## TAF2 (Transcription initiation factor TFIID subunit 2) in Homo sapiens

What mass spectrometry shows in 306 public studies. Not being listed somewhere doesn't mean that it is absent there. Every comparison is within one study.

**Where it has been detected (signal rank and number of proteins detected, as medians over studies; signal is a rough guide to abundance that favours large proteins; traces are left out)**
  D283 Med cells — rank 1500 of 9600 (1 study)
  LS180 cells — rank 2200 of 11000 (1 study)
  JJN-3 cells — rank 2000 of 8400 (1 study)
  soleus muscle — rank 1700 of 5800 (1 study)
  naive T cells — rank 1600 of 5400 (1 study)
  OCI-Ly1 cells — rank 2000 of 7900 (1 study)
  iPSC-derived midbrain progenitor cells — rank 2000 of 6700 (1 study)
  KYSE-270 cells — rank 2300 of 8300 (1 study)
  NCI-H660 cells — rank 2500 of 9500 (1 study)
  LM3 cells — rank 1900 of 5300 (1 study)
  NALM-6 cells — rank 2400 of 8100 (1 study)
  memory T cells — rank 2100 of 5500 (1 study)
  bone marrow mesenchymal stromal cells — rank 2300 of 5800 (1 study)
  synovial fibroblasts — rank 2400 of 6000 (1 study)
  liver spheroids — rank 2400 of 5900 (1 study)
  MEL202 R625G-DEG cells — rank 2800 of 7900 (1 study)
  TIG-3 cells — rank 2600 of 6700 (1 study)
  BT-549 cells — rank 2700 of 7000 (3 studies, 2400 to 3700)
  cultured breast cell line — rank 2700 of 6900 (1 study)
  Flp-In 293 cells — rank 2800 of 7700 (1 study)
  N/TERT-1 keratinocytes — rank 2700 of 6900 (1 study)
  COR-L24 cells — rank 3000 of 8500 (1 study)
  embryoid bodies — rank 3200 of 9500 (1 study)
  HAP1 cells — rank 2800 of 7100 (9 studies, middle half 2500 to 3500)
  NCI-H929 cells — rank 3100 of 8500 (1 study)
  fibroblasts (Homo sapiens with Human betaherpesvirus 5) — rank 2800 of 6900 (1 study)
  mesenchymal stem cells — rank 3000 of 7500 (1 study)
  VCaP cells — rank 2900 of 7100 (1 study)
  liver metastasis — rank 3000 of 7000 (1 study)
  A549 cells (Homo sapiens with Simian adenovirus Y25 with Severe acute respiratory syndrome coronavirus 2) — rank 2800 of 6400 (1 study)
  pancreatic cancer cells — rank 3000 of 7000 (2 studies, 2000 to 4000)
  HCT-15 cells — rank 2600 of 5400 (1 study)
  HCT116 cells — rank 3000 of 6700 (19 studies, middle half 2700 to 3600)
  SU.86.86 cells — rank 3300 of 7900 (1 study)
  brain endothelial cells — rank 3500 of 8500 (1 study)
  RC-K8 cells — rank 3300 of 7800 (1 study)
  lung endothelial cells — rank 3500 of 8500 (1 study)
  iPSC-derived neuronal cells — rank 3400 of 7600 (1 study)
  cultured cancer cells — rank 3600 of 8300 (1 study)
  aortic endothelial cells — rank 3700 of 8600 (1 study)
  blood outgrowth endothelial cells — rank 3600 of 8300 (1 study)
  KBM-7 cells — rank 3500 of 7500 (1 study)
  THP-1 cells — rank 2900 of 5400 (2 studies, 2000 to 3900)
  RKO cells — rank 3400 of 7000 (5 studies, 3100 to 3800)
  kidney endothelial cells — rank 3700 of 8500 (1 study)
  293T cells — rank 3500 of 7600 (1 study)
  LM2 cells — rank 3500 of 7400 (1 study)
  K562 cells — rank 3400 of 7000 (12 studies, middle half 3000 to 3700)
  U2OS cells — rank 3500 of 7400 (9 studies, middle half 3300 to 4400)
  liver endothelial cells — rank 3700 of 8400 (1 study)
  293T cells (Homo sapiens with Severe acute respiratory syndrome coronavirus 2) — rank 3500 of 7600 (1 study)
  A375 cells — rank 3600 of 8000 (3 studies, 3100 to 4400)
  A549-ACE2 cells — rank 3200 of 6300 (1 study)
  KG-1 cells — rank 3200 of 6000 (1 study)
  cardiac endothelial cells — rank 3700 of 8400 (1 study)
  A549 cells (Homo sapiens with Influenza A virus) — rank 3900 of 8800 (2 studies, 2600 to 5100)
  iPSC-derived neural cells — rank 3800 of 8300 (1 study)
  OV231 cells — rank 3500 of 7200 (1 study)
  A673 cells — rank 3300 of 6300 (1 study)
  OVCAR-8 cells — rank 3300 of 6300 (2 studies, 2400 to 4200)
  OV81.2 cells — rank 3600 of 7200 (1 study)
  SaOS-2 cells — rank 3500 of 7000 (1 study)
  1321N1 cells — rank 4500 of 11000 (1 study)
  MOLM-13 cells — rank 3700 of 7600 (2 studies, 3600 to 3900)
  PEO1 cells — rank 3400 of 6300 (1 study)
  MIA PaCa-2 cells — rank 3600 of 6900 (4 studies, 3100 to 4500)
  A549-ACE2 cells (Homo sapiens with Severe acute respiratory syndrome coronavirus 2) — rank 3400 of 6300 (1 study)
  T-ALL cells — rank 3800 of 7500 (1 study)
  SK-N-BE(2) cells — rank 3300 of 5600 (1 study)
  SK-MEL-28 cells — rank 4500 of 11000 (1 study)
  Merkel cell carcinoma xenograft tumor (Homo sapiens with Mus musculus) — rank 4500 of 11000 (1 study)
  iPSC-derived cardiomyocytes — rank 4600 of 11000 (1 study)
  JeKo-1 cells — rank 3300 of 5500 (1 study)
  SUM159PT cells — rank 3500 of 6400 (3 studies, 2800 to 3700)
  HEK293T cells — rank 3800 of 7200 (18 studies, middle half 3000 to 4000)
  PSN1 cells — rank 4200 of 8900 (1 study)
  MDA-MB-468 cells — rank 3600 of 6700 (3 studies, 2700 to 4700)
  Huh7 cells — rank 4200 of 8700 (4 studies, 3700 to 6100)
  SW1463 cells — rank 4200 of 8600 (1 study)
  bladder cancer cell lines — rank 3100 of 4900 (1 study)
  HEK293 cells — rank 3900 of 7300 (20 studies, middle half 2600 to 4400)
  Huh7 cells (Homo sapiens with Severe acute respiratory syndrome coronavirus 2) — rank 3900 of 7600 (1 study)
  HEL92.1.7 cells — rank 3500 of 5800 (1 study)
  LPS141 cells — rank 3700 of 6600 (1 study)
  PC-3 cells — rank 4000 of 7500 (5 studies, 2600 to 4900)
  SH-SY5Y cells — rank 4200 of 8400 (7 studies, 3400 to 5000)
  MOLT-4 cells — rank 3600 of 6100 (1 study)
  SCaBER cells — rank 3400 of 5400 (1 study)
  SK-N-BE(2) cells (Homo sapiens with Human alphaherpesvirus 3) — rank 3500 of 5600 (1 study)
  TT cells — rank 4200 of 8100 (1 study)
  TEX cells — rank 3800 of 6800 (1 study)
  NCI-H1568 cells — rank 3900 of 7200 (1 study)
  MDA-MB-231 cells — rank 3900 of 7000 (9 studies, middle half 3700 to 4700)
  SW620 cells — rank 4000 of 7200 (2 studies, 3800 to 4100)
  MDA-MB-231-LM2 cells — rank 3500 of 5600 (1 study)
  22Rv1 cells — rank 3900 of 7000 (2 studies, 3800 to 4000)
  IMR-90 cells — rank 4000 of 7500 (1 study)
  A431 cells — rank 4200 of 8000 (2 studies, 3700 to 4700)
  CD8+ CAR-T cells — rank 3700 of 6400 (1 study)
  HFFF-TERT fibroblasts — rank 3900 of 6900 (2 studies, 3600 to 4200)
  HEK293 Flp-In cells — rank 4300 of 8400 (1 study)
  lentoid bodies — rank 4400 of 8700 (1 study)
  embryonic stem cells — rank 4200 of 8000 (4 studies, 3500 to 5500)
  KM12 cells — rank 3900 of 6700 (1 study)
  MCF-7 cells — rank 4000 of 7100 (12 studies, middle half 2800 to 4800)
  HT-29 cells — rank 4400 of 8300 (4 studies, 2800 to 4700)
  CD4+ T cells — rank 4200 of 7700 (2 studies, 3100 to 5300)
  LP-1 cells — rank 4300 of 8100 (1 study)
  SKM-1 cells — rank 3700 of 6000 (1 study)
  BE(2)-C cells — rank 4100 of 7400 (1 study)
  MM6 cells — rank 3700 of 5900 (1 study)
  peripheral blood mononuclear cells — rank 3700 of 5900 (1 study)
  EGI-1 cells — rank 3700 of 5800 (1 study)
  SK-BR-3 cells — rank 3600 of 5700 (2 studies, 3300 to 3900)
  neural stem cells — rank 4400 of 8400 (2 studies, 4100 to 4700)
  HFFF-TERT fibroblasts (Homo sapiens with Vaccinia virus) — rank 4000 of 6900 (2 studies, 3800 to 4300)
  Hs 578T cells — rank 3600 of 5600 (2 studies, 3400 to 3900)
  KG-1a cells — rank 3800 of 6000 (1 study)
  OVCAR-3 cells — rank 4500 of 8700 (2 studies, 3800 to 5300)
  Mono-Mac-6 cells — rank 3800 of 6000 (1 study)
  MelJuSo cells — rank 4000 of 6700 (1 study)
  HepG2 cells — rank 4400 of 8000 (8 studies, middle half 4100 to 4700)
  HUVEC — rank 4700 of 8900 (2 studies, 3700 to 5700)
  U-937 cells — rank 4000 of 6400 (3 studies, 3000 to 4000)
  MM.1S cells — rank 4300 of 7600 (2 studies, 4300 to 4400)
  hESC-derived organoids — rank 4200 of 7200 (1 study)
  trophectoderm-like cells — rank 4600 of 8600 (1 study)
  GP2d cells — rank 4100 of 6700 (1 study)
  MV4-11 cells — rank 4200 of 7000 (4 studies, 4000 to 4500)
  U1 cells (Homo sapiens with Human immunodeficiency virus 1) — rank 4000 of 6400 (1 study)
  EOL-1 cells — rank 3800 of 5900 (1 study)
  fibroblasts — rank 4300 of 7300 (3 studies, 3500 to 4900)
  T47D cells — rank 3800 of 5800 (2 studies, 3100 to 4600)
  SW480 cells — rank 4200 of 6900 (5 studies, 3400 to 4400)
  colorectal cancer organoids — rank 4000 of 6200 (1 study)
  Ramos cells — rank 4100 of 6600 (1 study)
  A-498 cells — rank 4400 of 7400 (1 study)
  osteosarcoma cells — rank 4300 of 7100 (1 study)
  OCI-AML2 cells — rank 4000 of 6100 (1 study)
  CD34+ hematopoietic stem/progenitor cells — rank 4300 of 7000 (1 study)
  breast tumor — rank 4200 of 6700 (1 study)
  GAMG cells — rank 4300 of 7000 (2 studies, 3600 to 5000)
  2-cell embryo — rank 4000 of 6100 (1 study)
  lymphoma cell lines — rank 4900 of 9100 (1 study)
  DLD-1 cells — rank 5000 of 9300 (2 studies, 4600 to 5400)
  BT-474 cells — rank 4000 of 6100 (3 studies, 3000 to 5300)
  glioma stem cells — rank 4800 of 8500 (2 studies, 4600 to 4900)
  AML cells — rank 4000 of 6000 (1 study)
  BT-20 cells — rank 4700 of 8100 (1 study)
  KM12SM cells — rank 4300 of 6700 (1 study)
  induced pluripotent stem cells — rank 4600 of 7800 (8 studies, middle half 4300 to 4700)
  Flp-In T-REx 293 cells — rank 4800 of 8300 (1 study)
  NCI-H2030 cells — rank 4200 of 6200 (1 study)
  SET-2 cells — rank 4000 of 5900 (1 study)
  Jurkat cells — rank 4600 of 7500 (7 studies, 2600 to 5100)
  MCF10A cells — rank 4600 of 7500 (2 studies, 3600 to 5500)
  HMC3 cells — rank 4800 of 8200 (1 study)
  SIG-M5 cells — rank 4100 of 5800 (1 study)
  colon cancer cells — rank 4200 of 6100 (1 study)
  medulloblastoma — rank 4800 of 8200 (1 study)
  OCI-AML5 cells — rank 4100 of 5900 (1 study)
  HFFF-TERT fibroblasts (Homo sapiens with human cytomegalovirus) — rank 4600 of 7300 (1 study)
  ovarian clear cell carcinoma cells — rank 4200 of 6100 (1 study)
  medulloblastoma tumor — rank 4900 of 8300 (1 study)
  HT-1080 cells — rank 5000 of 8500 (2 studies, 4100 to 5900)
  H460 cells — rank 4400 of 6500 (1 study)
  MEG-01 cells — rank 4600 of 7300 (2 studies, 4500 to 4800)
  prostate cancer cells — rank 5300 of 9600 (1 study)
  HaCaT cells (Homo sapiens with Human alphaherpesvirus 1) — rank 4400 of 6600 (1 study)
  T-REx-293 cells — rank 5200 of 8900 (1 study)
  PANC-1 cells — rank 5000 of 8200 (2 studies, 4900 to 5000)
  LNCaP cells — rank 4800 of 7700 (2 studies, 4400 to 5300)
  K029A cells — rank 4500 of 6600 (1 study)
  patient-derived tumoroids — rank 4500 of 6600 (1 study)
  A549-hACE2 cells (Homo sapiens with Severe acute respiratory syndrome coronavirus 2) — rank 4600 of 6700 (1 study)
  HaCaT cells — rank 5100 of 8400 (3 studies, 4200 to 5500)
  QBI-293 cells — rank 4700 of 7000 (1 study)
  colon organoids — rank 4800 of 7500 (1 study)
  A549 cells — rank 5000 of 8100 (6 studies, 2800 to 5400)
  skin tumor — rank 4500 of 6500 (1 study)
  A549-hACE2 cells — rank 4600 of 6700 (1 study)
  fibroblasts (Homo sapiens with Murine respirovirus) — rank 4900 of 7300 (1 study)
  gastric cancer cell lines — rank 4900 of 7500 (1 study)
  H441 cells — rank 5000 of 7700 (2 studies, 5000 to 5100)
  BLM cells — rank 5000 of 7700 (1 study)
  THP-1 macrophages — rank 4800 of 7100 (1 study)
  bone marrow mesenchymal stem cells — rank 4900 of 7100 (1 study)
  urothelial cells — rank 5000 of 7500 (1 study)
  THP-1 macrophages (Homo sapiens with Vaccinia virus) — rank 5000 of 7200 (1 study)
  A2780 cells — rank 5000 of 7300 (1 study)
  urothelial cells (Homo sapiens with BK polyomavirus) — rank 5100 of 7500 (1 study)
  glioblastoma cells — rank 5000 of 7200 (1 study)
  SK-MEL-147 cells — rank 5300 of 8000 (1 study)
  kidney tubular epithelial cells — rank 5800 of 9200 (1 study)
  mobilized peripheral blood CD34+ cells — rank 5500 of 8300 (1 study)
  foreskin fibroblasts — rank 5800 of 9000 (1 study)
  SNU-C5 cells (Homo sapiens with Escherichia coli) — rank 6300 of 9100 (1 study)

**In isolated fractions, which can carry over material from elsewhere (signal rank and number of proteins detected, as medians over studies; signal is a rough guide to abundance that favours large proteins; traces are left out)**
  RPE1 cells, chromatin — rank 890 of 4600 (1 study)
  Huh7 cells, nucleus — rank 900 of 4200 (1 study)
  HEK293 cells, chromatin — rank 1000 of 4500 (1 study)
  glioblastoma cells, mitochondria-associated membranes — rank 1600 of 7500 (1 study)
  HEK293T cells, microsomes — rank 1900 of 6400 (1 study)

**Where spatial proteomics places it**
  nucleus — U2OS cells, NCI-H1568 cells, NCI-H2009 cells, Flp-In 293 cells, SGBS preadipocytes, iNeurons

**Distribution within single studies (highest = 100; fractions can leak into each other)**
  HPB-ALL cells 100, NALL-1 cells 99, RCH-ACV cells 80, MOLT-3 cells 79, down to MHH-CALL-3 cells 36
  KYSE-270 cells 100, COR-L24 cells 69, SU.86.86 cells 50, TT cells 32
  HCT116 cells 100, HEK293T cells 92, U2OS cells 76, RPE1 cells 40
  MIA PaCa-2 cells 100, Panc 10.05 cells 51, PANC-1 cells 29, SW1990 cells 22, down to HPAC cells 11
  GIN31 cells 100, GIN8 cells 65, GIN28 cells 63, astrocytes 35

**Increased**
  thalidomide-degrader-resistant vs parental, in human A1847 ovarian cancer cells: 3.1× (n=4)
  day 120 vs day 0 of differentiation, in human cerebral organoids derived from stem cells: 1.9× (n=4)
  invasive carcinoma vs FOXJ1-negative epithelium, in laser-microdissected epithelial cells from human fallopian tube lesions and high-grade serous carcinoma: 1.5× (n=6)
  heat shock followed by recovery vs control, in crude chromatin fraction of human HEK293 cells: 1.7× (n=3)
  cPDS vs untreated, in human HEK293T cells: 1.6× (n=5)
  Ngn2-induced neurons (18 days) vs hiPSCs, in human hiPSC-derived Ngn2-induced neurons vs human hiPSCs: 2.1× (n=2)
  iPSC 201B7 vs parental dermal fibroblasts, in human induced pluripotent stem cells 201B7 vs human dermal fibroblasts HDF1388 in culture: 2.3× (n=3)
  day 3 vs day 0 of doxycycline-induced NGN3 differentiation, in human NGN3-inducible iPSC-derived neurons (NGN3m line) differentiated in culture: 1.9× (n=3)
  day 17 of differentiation vs day 0 iPSCs, in human Ff-I01 iPSCs differentiated into hepatocyte-like cells in 2D culture: 5.9× (n=2)
  large cell neuroendocrine carcinoma vs adenocarcinoma, in early-stage non-small cell lung cancer tumours: 1.4× (n=10)
  M1-like polarization (IFN-gamma + LPS) vs M0 macrophages, in PMA-differentiated human THP-1 macrophages: 3.2× (n=3)

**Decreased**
  BRAF-inhibitor-resistant A375R vs parental A375, both DMSO-treated, in BRAF-inhibitor-resistant human A375R melanoma cells selected with PLX4032 vs human A375 melanoma cells: quantified only in A375 DMSO (n=4)
  PR8 wild-type influenza A virus infection vs mock, in human A549 cells: 1.7× (n=6)
  EBV infection (7 days) vs uninfected, in primary B cells isolated from human peripheral blood and cultured: 1.3× (n=3)
  EBV infection (14 days) vs uninfected, in primary B cells isolated from human peripheral blood and cultured: 1.5× (n=3)
  EBV infection (28 days) vs uninfected, in primary B cells isolated from human peripheral blood and cultured: 1.5× (n=3)
  cortical organoids (IDMA medium) vs undifferentiated iPSCs, in 10-week cortical organoids differentiated from human induced pluripotent stem cells vs human induced pluripotent stem cells (UCLiOO017-A-1 line): quantified only in iPSC (n=3)
  doxycycline-induced EWSR1-FLI1 knockdown vs untreated, in human EW-7 Ewing sarcoma cells with doxycycline-inducible EWSR1-FLI1 shRNA: 2× (n=3)
  5 µM FRB44 vs untreated, in patient-derived GNS166 glioma stem cells cultured as adherent neural stem cell cultures: 1.7× (n=4)
  5 µM FRB56 vs untreated, in patient-derived GNS166 glioma stem cells cultured as adherent neural stem cell cultures: 1.7× (n=4)
  MG132 vs DMSO in complete medium, in human HEK293T cells: 1.5× (n=4)
  50 µM mitragynine (24 h) vs DMSO vehicle, in human HT-29 colorectal adenocarcinoma cells: 1.9× (n=5)
  Inflachromene (5 days) vs untreated, in proliferative early-passage human IMR90 lung fibroblasts: 1.6× (n=3)
  DMAG-17 (3 days) vs untreated, in proliferative early-passage human IMR90 lung fibroblasts: 1.7× (n=3)
  serum starvation (0.01% FBS, 1 day) vs complete medium, in proliferative early-passage human IMR90 lung fibroblasts: 1.5× (n=3)
  induced hepatocytes vs iPSCs, both control, in induced hepatocytes differentiated from human iPSCs in culture vs human induced pluripotent stem cells: 1.7× (n=5)
  day 2 vs day 0 of neuronal differentiation, in H9 human embryonic stem cells differentiating into induced neurons by NGN2 induction: 1.4× (n=2)
  day 4 vs day 0 of neuronal differentiation, in H9 human embryonic stem cells differentiating into induced neurons by NGN2 induction: 1.4× (n=2)
  day 6 vs day 0 of neuronal differentiation, in H9 human embryonic stem cells differentiating into induced neurons by NGN2 induction: 1.5× (n=2)
  day 8 vs day 0 of neuronal differentiation, in H9 human embryonic stem cells differentiating into induced neurons by NGN2 induction: 1.8× (n=2); this study has 2 more such comparisons
  day 7 of neuronal induction vs undifferentiated iPSCs, in human iPSC-derived cells carrying doxycycline-inducible NGN2, cultured feeder-free: 1.5× (n=3)
  day 60 vs day 5 of maturation, cTnC D65A mutant, in human iPSC-derived cardiomyocytes: 3.9× (n=3)
  day 7 of neuronal differentiation vs undifferentiated iPSCs, in human KOLF2.1J iPSCs differentiated into neurons in culture: 1.6× (n=5)
  basal-out suspension culture vs Matrigel culture, both in differentiation medium for 6 days, in human jejunal enteroids derived from adult stem cells: quantified only in Matrigel enteroids (n=4)
  apical-out suspension culture vs Matrigel culture, both in differentiation medium for 6 days, in human jejunal enteroids derived from adult stem cells: quantified only in Matrigel enteroids (n=4)
  MALAT1 knockdown vs negative control, in human LM3 hepatocellular carcinoma cells: 1.9× (n=3)
  palbociclib (7 days) vs DMSO, in serum-containing medium, in human MDA-MB-231 breast cancer cells: 1.3× (n=2)
  palbociclib (7 days) vs DMSO, serum-free medium for the last 24 h, in human MDA-MB-231 breast cancer cells: 1.3× (n=3)
  doxycycline-induced EWSR1-FLI1 knockdown vs untreated, in human MHH-ES-1 Ewing sarcoma cells with doxycycline-inducible EWSR1-FLI1 shRNA: 1.9× (n=3)
  wheldone (1 µM, 24 h) vs DMSO, in human OV231 ovarian cancer cells: 1.6× (n=3)
  day 8 vs day 0 of neuronal induction, 2D culture, in human ReNcell neural stem cells differentiated into neurons: 1.6× (n=2)
  day 18 vs day 0 of neuronal induction, 2D culture, in human ReNcell neural stem cells differentiated into neurons: 1.7× (n=2)
  TA shRNA knockdown vs no knockdown, both with doxycycline for 9 days, in human WaGa Merkel cell carcinoma cells: quantified only in control (n=3)

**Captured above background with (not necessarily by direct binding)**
  modified AMANZI A RNA pull-down vs sense control RNA pull-down, in RNA pull-downs from nuclear extract of human cultured cells: 2.2× (n=3)
  unmodified AMANZI A RNA pull-down vs sense control RNA pull-down, in RNA pull-downs from nuclear extract of human cultured cells: 2.3× (n=3)
  AMANZI G RNA pull-down vs sense control RNA pull-down, in RNA pull-downs from nuclear extract of human cultured cells: 6.2× (n=3)
  GFP-TAF2-IDR pull-down vs control pull-down, in anti-GFP pull-downs from human cultured cells: 190× (n=4)
  GFP-NLS-TAF2 pull-down vs control pull-down, in anti-GFP pull-downs from chromatin extracts of human cultured cells: quantified only in GFP-NLS-TAF2 (n=3)
  BirA*-ARGLU1 pull-down vs BirA* alone, both vehicle-treated, in BioID streptavidin pull-downs of BirA*-ARGLU1 from human Flp-In T-REx 293 cells vs streptavidin pull-downs of BirA* control from human Flp-In T-REx 293 cells: 32× (n=2)
  full-length RNPS1-TurboID vs NLS-TurboID control, in streptavidin pull-downs of biotinylated proteins from human HEK293 Flp-In T-REx cells expressing FLAG-TurboID constructs: quantified only in RNPS1 full-length (n=4)
  RNPS1 C-terminal deletion-TurboID vs NLS-TurboID control, in streptavidin pull-downs of biotinylated proteins from human HEK293 Flp-In T-REx cells expressing FLAG-TurboID constructs: quantified only in RNPS1 DelC (n=4)
  H1.2 pull-down vs empty beads, in Strep-Tactin pull-downs from human HEK293T cell lysate: quantified only in H1.2 (n=3)
  PSMA4-BirA* pull-down vs BirA* alone, in streptavidin pull-downs from human HEK293T (Flp-In T-REx 293) cells with tetracycline-induced expression of the biotin ligase BirA*, grown with biotin: 3.4× (n=4)
  TRMT112-BirA* pull-down vs eGFP-BirA*, in BioID streptavidin pull-downs from human HEK293T cells: 2.4× (n=5)
  K1 anti-dsRNA antibody pull-down vs control, after RNase T1 treatment, in anti-dsRNA antibody pull-downs from RNase T1-treated human HEK293T cell lysate: 7.8× (n=4)
  SRRM2-mVenus pull-down vs mVenus alone, in anti-GFP pull-downs from human HEK293T cells: 2.7× (n=3)
  SRRM2 S1444P-mVenus pull-down vs mVenus alone, in anti-GFP pull-downs from human HEK293T cells: 2.6× (n=3)
  H3K4me3 probe vs unmodified H3K4 probe pull-down, in photoaffinity probe pull-downs from nuclear extracts of human HepG2 cells: 5.4× (n=3)
  GFP-WDFY2 pull-down vs GFP alone, in GFP-Trap pull-downs from human hTERT-RPE1 cells stably expressing GFP-WDFY2 vs GFP-Trap pull-downs from human hTERT-RPE1 cells stably expressing GFP: quantified only in GFP-WDFY2 (n=3)
  anti-ORF1p pull-down vs mouse IgG pull-down, in pull-downs from Krukenberg carcinoma tumor tissue (ovary) of a patient, second affinity capture set with RNasin: 2.1× (n=3)

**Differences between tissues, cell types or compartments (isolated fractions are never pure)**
  nucleus vs cytosol, resting cells, in Homo sapiens CD4+ T cells: 5.5× higher (n=3)
  nuclear fraction vs cytoplasmic fraction, in Homo sapiens HEK293F cells: 6.6× higher (n=4)
  RKO cells vs iPSCs, in Homo sapiens: 1.6× higher (n=3)

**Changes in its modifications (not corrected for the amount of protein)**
  S1184 phosphorylation (Q6P1X5): vvDD-IL2 vaccinia virus infection vs mock, in human PANC-1 pancreatic carcinoma cells: 1.4× higher (n=4)
  S1185 phosphorylation (Q6P1X5): 10% serum (10 min) vs untreated, in human cardiac myocytes (HCM) in culture: 2.7× lower (n=4)
  S1185 phosphorylation (Q6P1X5): vvDD-IL2 vaccinia virus infection vs mock, in human PANC-1 pancreatic carcinoma cells: 1.4× higher (n=4)
  S1188 phosphorylation (Q6P1X5): vvDD-IL2 vaccinia virus infection vs mock, in human PANC-1 pancreatic carcinoma cells: 1.3× higher (n=4)
  S1194 phosphorylation (Q6P1X5): cisplatin for 24 h vs untreated, V5 control cells, in human OVCAR5 ovarian cancer cells: 3.5× higher (n=4)
  S1194 and/or S1196 and/or S1198 phosphorylation (Q6P1X5): doxycycline-induced KRAS G12D vs vehicle, in human iPSC-derived alveolar epithelial type 2 cells carrying doxycycline-inducible KRAS G12D: 1.4× lower (n=4)
  S1196 phosphorylation (Q6P1X5): cisplatin for 24 h vs untreated, V5 control cells, in human OVCAR5 ovarian cancer cells: 4.4× higher (n=4)
  S1198 phosphorylation (Q6P1X5): cisplatin for 24 h vs untreated, V5 control cells, in human OVCAR5 ovarian cancer cells: 4.3× higher (n=4)
  T1182 phosphorylation (Q6P1X5): 10% serum (10 min) vs untreated, in human ML-1 cells: 19× lower (n=4)